**H671_21527 – Protein ETHE1 in Cricetulus griseus [A0A061HTS8]**

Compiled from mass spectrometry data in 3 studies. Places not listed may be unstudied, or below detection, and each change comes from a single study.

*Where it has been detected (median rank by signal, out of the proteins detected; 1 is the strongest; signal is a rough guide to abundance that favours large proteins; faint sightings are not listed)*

• V79 cells	no. 640 of 2200 (1 study)
• CHO-K1 cells	no. 460 of 730 (1 study)
• CHO cells	no. 590 of 1100 (1 study)

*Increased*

• concentrated feed (hyperosmolality) vs control medium addition, day 6 — CHO DP-12 cells in fed-batch suspension culture, day 6 — 1.8x (n=4)
• concentrated feed (hyperosmolality) vs control medium addition, day 8 — CHO DP-12 cells in fed-batch suspension culture, day 8 — 2x (n=4)